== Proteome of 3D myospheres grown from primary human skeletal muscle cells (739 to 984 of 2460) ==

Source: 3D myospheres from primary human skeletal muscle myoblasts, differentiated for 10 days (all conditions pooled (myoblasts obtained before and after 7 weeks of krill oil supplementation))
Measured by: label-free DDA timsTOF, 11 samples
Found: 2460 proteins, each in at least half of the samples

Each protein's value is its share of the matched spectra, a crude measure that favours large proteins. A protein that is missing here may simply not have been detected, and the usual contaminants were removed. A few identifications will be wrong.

COPS3 (COP9 signalosome complex subunit 3) [Q9UNS2]: 0.039%; SUCLG1 (Succinate--CoA ligase [ADP/GDP-forming] subunit alpha, mitochondrial) [P53597]: 0.039%; EIF3M (Eukaryotic translation initiation factor 3 subunit M) [Q7L2H7]: 0.039%; ARCN1 (Coatomer subunit delta) [P48444]: 0.039%; TRPV2 (Transient receptor potential cation channel subfamily V member 2) [Q9Y5S1]: 0.039%; MYL6 (Myosin light polypeptide 6) [P60660]: 0.039%; HINT1 (Adenosine 5'-monophosphoramidase HINT1) [P49773]: 0.039%; UAP1 (UDP-N-acetylhexosamine pyrophosphorylase) [Q16222]: 0.039%; MRPL12 (Large ribosomal subunit protein bL12m) [P52815]: 0.039%; LTA4H (Leukotriene A-4 hydrolase) [P09960]: 0.039%, found in 10 of 11; GSTK1 (Glutathione S-transferase kappa 1) [Q9Y2Q3]: 0.039%; PTRH2 (Peptidyl-tRNA hydrolase 2, mitochondrial) [Q9Y3E5]: 0.039%; BAG2 (BAG family molecular chaperone regulator 2) [O95816]: 0.039%; PCMT1 (Protein-L-isoaspartate(D-aspartate) O-methyltransferase) [P22061]: 0.039%; COX5B (Cytochrome c oxidase subunit 5B, mitochondrial) [P10606]: 0.039%; PSMA2 (Proteasome subunit alpha type-2) [P25787]: 0.039%; CALD1 (Caldesmon) [Q05682]: 0.039%; BASP1 (Brain acid soluble protein 1) [P80723]: 0.038%; AGK (Acylglycerol kinase, mitochondrial) [Q53H12]: 0.038%; VCAN (Versican core protein) [P13611]: 0.038%; HM13 (Signal peptide peptidase) [Q8TCT9]: 0.038%; PTPN1 (Tyrosine-protein phosphatase non-receptor type 1) [P18031]: 0.038%; S100A11 (Protein S100-A11) [P31949]: 0.038%; HK2 (Hexokinase-2) [P52789]: 0.038%.
H1-2 (Histone H1.2) [P16403]: 0.038%; CLPP (ATP-dependent Clp protease proteolytic subunit, mitochondrial) [Q16740]: 0.038%; SUPT16H (FACT complex subunit SPT16) [Q9Y5B9]: 0.038%, found in 10 of 11; FECH (Ferrochelatase, mitochondrial) [P22830]: 0.038%; SKIC3 (Superkiller complex protein 3) [Q6PGP7]: 0.038%, found in 10 of 11; NDUFS3 (NADH dehydrogenase [ubiquinone] iron-sulfur protein 3, mitochondrial) [O75489]: 0.038%; RPS18 (Small ribosomal subunit protein uS13) [P62269]: 0.038%; MTHFD1L (Monofunctional C1-tetrahydrofolate synthase, mitochondrial) [Q6UB35]: 0.038%; DBN1 (Drebrin) [Q16643]: 0.038%; SERPINE2 (Glia-derived nexin) [P07093]: 0.038%; CDC37 (Hsp90 co-chaperone Cdc37) [Q16543]: 0.038%; NES (Nestin) [P48681]: 0.038%, found in 8 of 11; GK (Glycerol kinase) [P32189]: 0.038%, found in 10 of 11; EPB41L2 (Band 4.1-like protein 2) [O43491]: 0.038%; MYL12B (Myosin regulatory light chain 12B) [O14950]: 0.038%; HUWE1 (E3 ubiquitin-protein ligase HUWE1) [Q7Z6Z7]: 0.038%; QARS1 (Glutamine--tRNA ligase) [P47897]: 0.037%; PRPS1 (Ribose-phosphate pyrophosphokinase 1) [P60891]: 0.037%; GGT5 (Glutathione hydrolase 5 proenzyme) [P36269]: 0.037%; DCTN2 (Dynactin subunit 2) [Q13561]: 0.037%; TPP1 (Tripeptidyl-peptidase 1) [O14773]: 0.037%; EIF6 (Eukaryotic translation initiation factor 6) [P56537]: 0.037%; TMED2 (Transmembrane emp24 domain-containing protein 2) [Q15363]: 0.037%; SLC25A22 (Mitochondrial glutamate carrier 1) [Q9H936]: 0.037%, found in 10 of 11.
ACADSB (Short/branched chain specific acyl-CoA dehydrogenase, mitochondrial) [P45954]: 0.037%; SURF4 (Surfeit locus protein 4) [O15260]: 0.037%; SEPTIN9 (Septin-9) [Q9UHD8]: 0.037%, found in 10 of 11; HNRNPH3 (Heterogeneous nuclear ribonucleoprotein H3) [P31942]: 0.037%; ABCE1 (ATP-binding cassette sub-family E member 1) [P61221]: 0.037%; NQO1 (NAD(P)H dehydrogenase [quinone] 1) [P15559]: 0.037%, found in 9 of 11; ALDH6A1 (Methylmalonate-semialdehyde/malonate-semialdehyde dehydrogenase [acylating], mitochondrial) [Q02252]: 0.037%; PRCP (Lysosomal Pro-X carboxypeptidase) [P42785]: 0.037%; CYFIP1 (Cytoplasmic FMR1-interacting protein 1) [Q7L576]: 0.037%; DDX5 (Probable ATP-dependent RNA helicase DDX5) [P17844]: 0.037%; NFS1 (Cysteine desulfurase) [Q9Y697]: 0.037%; TMTC3 (Protein O-mannosyl-transferase TMTC3) [Q6ZXV5]: 0.036%, found in 10 of 11; PSME1 (Proteasome activator complex subunit 1) [Q06323]: 0.036%; AOX1 (Aldehyde oxidase) [Q06278]: 0.036%, found in 10 of 11; NNMT (Nicotinamide N-methyltransferase) [P40261]: 0.036%; TPP2 (Tripeptidyl-peptidase 2) [P29144]: 0.036%, found in 10 of 11; RPL22 (Large ribosomal subunit protein eL22) [P35268]: 0.036%; HNRNPUL1 (Heterogeneous nuclear ribonucleoprotein U-like protein 1) [Q9BUJ2]: 0.036%; TAP1 (Antigen peptide transporter 1) [Q03518]: 0.036%; YWHAG (14-3-3 protein gamma) [P61981]: 0.036%; ARF1 (ADP-ribosylation factor 1) [P84077]: 0.036%; ERGIC1 (Endoplasmic reticulum-Golgi intermediate compartment protein 1) [Q969X5]: 0.036%; SNRPD3 (Small nuclear ribonucleoprotein Sm D3) [P62318]: 0.036%; AHCY (Adenosylhomocysteinase) [P23526]: 0.036%.
IDH1 (Isocitrate dehydrogenase [NADP] cytoplasmic) [O75874]: 0.036%, found in 10 of 11; LAMTOR1 (Ragulator complex protein LAMTOR1) [Q6IAA8]: 0.036%; COPE (Coatomer subunit epsilon) [O14579]: 0.036%; SEC61A1 (Protein transport protein Sec61 subunit alpha isoform 1) [P61619]: 0.036%; PNPT1 (Polyribonucleotide nucleotidyltransferase 1, mitochondrial) [Q8TCS8]: 0.036%; ARF6 (ADP-ribosylation factor 6) [P62330]: 0.036%; RAB18 (Ras-related protein Rab-18) [Q9NP72]: 0.035%; CSTB (Cystatin-B) [P04080]: 0.035%; RPL24 (Large ribosomal subunit protein eL24) [P83731]: 0.035%; DNAJC10 (DnaJ homolog subfamily C member 10) [Q8IXB1]: 0.035%; METAP1 (Methionine aminopeptidase 1) [P53582]: 0.035%; HIBCH (3-hydroxyisobutyryl-CoA hydrolase, mitochondrial) [Q6NVY1]: 0.035%; DNAJB11 (DnaJ homolog subfamily B member 11) [Q9UBS4]: 0.035%; IFI16 (Gamma-interferon-inducible protein 16) [Q16666]: 0.035%; MAN2B1 (Lysosomal alpha-mannosidase) [O00754]: 0.035%; PGLS (6-phosphogluconolactonase) [O95336]: 0.035%; CTSA (Lysosomal protective protein) [P10619]: 0.035%; RPL27A (Large ribosomal subunit protein uL15) [P46776]: 0.035%; CMAS (N-acylneuraminate cytidylyltransferase) [Q8NFW8]: 0.035%; SEC22B (Vesicle-trafficking protein SEC22b) [O75396]: 0.035%; RPL30 (Large ribosomal subunit protein eL30) [P62888]: 0.035%; PI4K2A (Phosphatidylinositol 4-kinase type 2-alpha) [Q9BTU6]: 0.035%; RPS11 (Small ribosomal subunit protein uS17) [P62280]: 0.035%; SRPRA (Signal recognition particle receptor subunit alpha) [P08240]: 0.035%.
NUP133 (Nuclear pore complex protein Nup133) [Q8WUM0]: 0.035%; TOP1 (DNA topoisomerase 1) [P11387]: 0.034%; CALM1 (Calmodulin-1) [P0DP23]: 0.034%; RPL14 (Large ribosomal subunit protein eL14) [P50914]: 0.034%; CAPG (Macrophage-capping protein) [P40121]: 0.034%; MTCH1 (Mitochondrial carrier homolog 1) [Q9NZJ7]: 0.034%; LRRC47 (Leucine-rich repeat-containing protein 47) [Q8N1G4]: 0.034%; MANF (Mesencephalic astrocyte-derived neurotrophic factor) [P55145]: 0.034%; DNAJC3 (DnaJ homolog subfamily C member 3) [Q13217]: 0.034%; MRPL44 (Large ribosomal subunit protein mL44) [Q9H9J2]: 0.034%; PTGES2 (Prostaglandin E synthase 2) [Q9H7Z7]: 0.034%; TMX3 (Protein disulfide-isomerase TMX3) [Q96JJ7]: 0.034%; ACOT7 (Cytosolic acyl coenzyme A thioester hydrolase) [O00154]: 0.034%; FAM120A (Constitutive coactivator of PPAR-gamma-like protein 1) [Q9NZB2]: 0.034%; PSMA4 (Proteasome subunit alpha type-4) [P25789]: 0.034%; ALDH1A1 (Aldehyde dehydrogenase 1A1) [P00352]: 0.034%, found in 10 of 11; FNDC3B (Fibronectin type III domain-containing protein 3B) [Q53EP0]: 0.034%; DBNL (Drebrin-like protein) [Q9UJU6]: 0.034%, found in 10 of 11; GFM1 (Elongation factor G, mitochondrial) [Q96RP9]: 0.034%; UTRN (Utrophin) [P46939]: 0.034%; RRAS (Ras-related protein R-Ras) [P10301]: 0.034%; PBXIP1 (Pre-B-cell leukemia transcription factor-interacting protein 1) [Q96AQ6]: 0.034%; SDHB (Succinate dehydrogenase [ubiquinone] iron-sulfur subunit, mitochondrial) [P21912]: 0.034%; RANGAP1 (Ran GTPase-activating protein 1) [P46060]: 0.034%.
KPNA4 (Importin subunit alpha-3) [O00629]: 0.034%; PPP2CB (Serine/threonine-protein phosphatase 2A catalytic subunit beta isoform) [P62714]: 0.034%; PELP1 (Proline-, glutamic acid- and leucine-rich protein 1) [Q8IZL8]: 0.034%; RPL12 (Large ribosomal subunit protein uL11) [P30050]: 0.033%; SLC25A20 (Mitochondrial carnitine/acylcarnitine carrier protein) [O43772]: 0.033%; DPP7 (Dipeptidyl peptidase 2) [Q9UHL4]: 0.033%; RPL10A (Large ribosomal subunit protein uL1) [P62906]: 0.033%; PSMD5 (26S proteasome non-ATPase regulatory subunit 5) [Q16401]: 0.033%; EIF3E (Eukaryotic translation initiation factor 3 subunit E) [P60228]: 0.033%; PRPF19 (Pre-mRNA-processing factor 19) [Q9UMS4]: 0.033%; RPL18 (Large ribosomal subunit protein eL18) [Q07020]: 0.033%; DCLK1 (Serine/threonine-protein kinase DCLK1) [O15075]: 0.033%, found in 10 of 11; BSG (Basigin) [P35613]: 0.033%; PSMA1 (Proteasome subunit alpha type-1) [P25786]: 0.033%; IDH3B (Isocitrate dehydrogenase [NAD] subunit beta, mitochondrial) [O43837]: 0.033%; TIMM8A (Mitochondrial import inner membrane translocase subunit Tim8 A) [O60220]: 0.033%; COL3A1 (Collagen alpha-1(III) chain) [P02461]: 0.033%; PON2 (Serum paraoxonase/arylesterase 2) [Q15165]: 0.033%; H2AC4 (Histone H2A type 1-B/E) [P04908]: 0.033%; PFKM (ATP-dependent 6-phosphofructokinase, muscle type) [P08237]: 0.033%; EMD (Emerin) [P50402]: 0.033%; BLVRB (Flavin reductase (NADPH)) [P30043]: 0.033%; RPL32 (Large ribosomal subunit protein eL32) [P62910]: 0.033%; PTCD3 (Small ribosomal subunit protein mS39) [Q96EY7]: 0.033%.
EIF5B (Eukaryotic translation initiation factor 5B) [O60841]: 0.033%; CNPY2 (Protein canopy homolog 2) [Q9Y2B0]: 0.033%; TOMM22 (Mitochondrial import receptor subunit TOM22 homolog) [Q9NS69]: 0.033%; CSE1L (Exportin-2) [P55060]: 0.032%; TMT1A (Thiol S-methyltransferase TMT1A) [Q9H8H3]: 0.032%; AK4 (Adenylate kinase 4, mitochondrial) [P27144]: 0.032%; NIPSNAP1 (Protein NipSnap homolog 1) [Q9BPW8]: 0.032%; SEC23IP (SEC23-interacting protein) [Q9Y6Y8]: 0.032%; PALM2AKAP2 (PALM2-AKAP2 fusion protein) [Q9Y2D5]: 0.032%; INF2 (Inverted formin-2) [Q27J81]: 0.032%, found in 10 of 11; PSMD6 (26S proteasome non-ATPase regulatory subunit 6) [Q15008]: 0.032%; CKB (Creatine kinase B-type) [P12277]: 0.032%, found in 10 of 11; S100A13 (Protein S100-A13) [Q99584]: 0.032%; NDUFS8 (NADH dehydrogenase [ubiquinone] iron-sulfur protein 8, mitochondrial) [O00217]: 0.032%; HNRNPF (Heterogeneous nuclear ribonucleoprotein F) [P52597]: 0.032%; RALA (Ras-related protein Ral-A) [P11233]: 0.032%; HACD3 (Very-long-chain (3R)-3-hydroxyacyl-CoA dehydratase 3) [Q9P035]: 0.032%; ALYREF (THO complex subunit 4) [Q86V81]: 0.032%; CARS2 (Probable cysteine--tRNA ligase, mitochondrial) [Q9HA77]: 0.032%; ENG (Endoglin) [P17813]: 0.032%; USP14 (Ubiquitin carboxyl-terminal hydrolase 14) [P54578]: 0.032%; PRKAR1A (cAMP-dependent protein kinase type I-alpha regulatory subunit) [P10644]: 0.031%; SFXN1 (Sideroflexin-1) [Q9H9B4]: 0.031%; RPS27A (Ubiquitin-ribosomal protein eS31 fusion protein) [P62979]: 0.031%.
AKR7A2 (Aflatoxin B1 aldehyde reductase member 2) [O43488]: 0.031%; SH3GLB1 (Endophilin-B1) [Q9Y371]: 0.031%; NDUFV2 (NADH dehydrogenase [ubiquinone] flavoprotein 2, mitochondrial) [P19404]: 0.031%; SOD1 (Superoxide dismutase [Cu-Zn]) [P00441]: 0.031%; GFPT1 (Glutamine--fructose-6-phosphate aminotransferase [isomerizing] 1) [Q06210]: 0.031%; IVD (Isovaleryl-CoA dehydrogenase, mitochondrial) [P26440]: 0.031%; RDH14 (Retinol dehydrogenase 14) [Q9HBH5]: 0.031%; YBX1 (Y-box-binding protein 1) [P67809]: 0.031%; RPLP1 (Large ribosomal subunit protein P1) [P05386]: 0.031%; CYP1B1 (Cytochrome P450 1B1) [Q16678]: 0.031%, found in 10 of 11; STX7 (Syntaxin-7) [O15400]: 0.031%; GNPDA1 (Glucosamine-6-phosphate deaminase 1) [P46926]: 0.031%; TPD52L2 (Tumor protein D54) [O43399]: 0.031%; PSMD8 (26S proteasome non-ATPase regulatory subunit 8) [P48556]: 0.031%; PSMA3 (Proteasome subunit alpha type-3) [P25788]: 0.031%; S100A10 (Protein S100-A10) [P60903]: 0.031%; ERAP1 (Endoplasmic reticulum aminopeptidase 1) [Q9NZ08]: 0.031%; DAZAP1 (DAZ-associated protein 1) [Q96EP5]: 0.031%; NDUFA9 (NADH dehydrogenase [ubiquinone] 1 alpha subcomplex subunit 9, mitochondrial) [Q16795]: 0.031%; DDX19A (ATP-dependent RNA helicase DDX19A) [Q9NUU7]: 0.031%; CSDE1 (Cold shock domain-containing protein E1) [O75534]: 0.031%; RAC1 (Ras-related C3 botulinum toxin substrate 1) [P63000]: 0.03%; CORO1C (Coronin-1C) [Q9ULV4]: 0.03%; GRHPR (Glyoxylate reductase/hydroxypyruvate reductase) [Q9UBQ7]: 0.03%.
MTX2 (Metaxin-2) [O75431]: 0.03%; ATP1B3 (Sodium/potassium-transporting ATPase subunit beta-3) [P54709]: 0.03%; TNFAIP6 (Tumor necrosis factor-inducible gene 6 protein) [P98066]: 0.03%, found in 9 of 11; TNKS1BP1 (182 kDa tankyrase-1-binding protein) [Q9C0C2]: 0.03%, found in 10 of 11; HSPB6 (Heat shock protein beta-6) [O14558]: 0.03%; BCAP31 (B-cell receptor-associated protein 31) [P51572]: 0.03%, found in 10 of 11; SNRPE (Small nuclear ribonucleoprotein E) [P62304]: 0.03%; RHOA (Transforming protein RhoA) [P61586]: 0.03%; GSPT1 (Eukaryotic peptide chain release factor GTP-binding subunit ERF3A) [P15170]: 0.03%; CNP (2',3'-cyclic-nucleotide 3'-phosphodiesterase) [P09543]: 0.03%; CYB5A (Cytochrome b5) [P00167]: 0.03%; LGALS3 (Galectin-3) [P17931]: 0.03%; S100A6 (Protein S100-A6) [P06703]: 0.03%; NIBAN2 (Protein Niban 2) [Q96TA1]: 0.03%; CNDP2 (Cytosolic non-specific dipeptidase) [Q96KP4]: 0.03%; BRIX1 (Ribosome biogenesis protein BRX1 homolog) [Q8TDN6]: 0.03%; PDPR (Pyruvate dehydrogenase phosphatase regulatory subunit, mitochondrial) [Q8NCN5]: 0.03%, found in 10 of 11; DYNLRB1 (Dynein light chain roadblock-type 1) [Q9NP97]: 0.029%; SH3BGRL (Adapter SH3BGRL) [O75368]: 0.029%; PDCD6 (Programmed cell death protein 6) [O75340]: 0.029%; FTSJ3 (pre-rRNA 2'-O-ribose RNA methyltransferase FTSJ3) [Q8IY81]: 0.029%, found in 10 of 11; HMGB1 (High mobility group protein B1) [P09429]: 0.029%; H3C1 (Histone H3.1) [P68431]: 0.029%; SNU13 (NHP2-like protein 1) [P55769]: 0.029%.
SERPINE1 (Plasminogen activator inhibitor 1) [P05121]: 0.029%, found in 10 of 11; PSME2 (Proteasome activator complex subunit 2) [Q9UL46]: 0.029%; CTTN (Src substrate cortactin) [Q14247]: 0.029%, found in 10 of 11; BCS1L (Mitochondrial chaperone BCS1) [Q9Y276]: 0.029%; ECPAS (Proteasome adapter and scaffold protein ECM29) [Q5VYK3]: 0.029%; SNRNP70 (U1 small nuclear ribonucleoprotein 70 kDa) [P08621]: 0.029%; ADGRE5 (Adhesion G protein-coupled receptor E5) [P48960]: 0.029%, found in 10 of 11; PSMD14 (26S proteasome non-ATPase regulatory subunit 14) [O00487]: 0.029%; CHCHD3 (MICOS complex subunit MIC19) [Q9NX63]: 0.029%; KHSRP (Far upstream element-binding protein 2) [Q92945]: 0.029%; NIBAN1 (Protein Niban 1) [Q9BZQ8]: 0.029%, found in 10 of 11; RAB6A (Ras-related protein Rab-6A) [P20340]: 0.029%; TWF1 (Twinfilin-1) [Q12792]: 0.029%, found in 10 of 11; LEMD2 (LEM domain-containing protein 2) [Q8NC56]: 0.029%; PRKAR2A (cAMP-dependent protein kinase type II-alpha regulatory subunit) [P13861]: 0.029%, found in 10 of 11; GYS1 (Glycogen [starch] synthase, muscle) [P13807]: 0.029%; GRN (Progranulin) [P28799]: 0.029%; DNAJC11 (DnaJ homolog subfamily C member 11) [Q9NVH1]: 0.028%; DDAH2 (Putative hydrolase DDAH2) [O95865]: 0.028%; MAPRE1 (Microtubule-associated protein RP/EB family member 1) [Q15691]: 0.028%, found in 9 of 11; AP1M1 (AP-1 complex subunit mu-1) [Q9BXS5]: 0.028%; DYNLL1 (Dynein light chain 1, cytoplasmic) [P63167]: 0.028%; FLNB (Filamin-B) [O75369]: 0.028%; COX6B1 (Cytochrome c oxidase subunit 6B1) [P14854]: 0.028%.
FAM98B (Protein FAM98B) [Q52LJ0]: 0.028%; TMEM214 (Transmembrane protein 214) [Q6NUQ4]: 0.028%; AGRN (Agrin) [O00468]: 0.028%, found in 9 of 11; AKAP12 (A-kinase anchor protein 12) [Q02952]: 0.028%, found in 7 of 11; FUBP1 (Far upstream element-binding protein 1) [Q96AE4]: 0.028%, found in 10 of 11; RPL21 (Large ribosomal subunit protein eL21) [P46778]: 0.028%.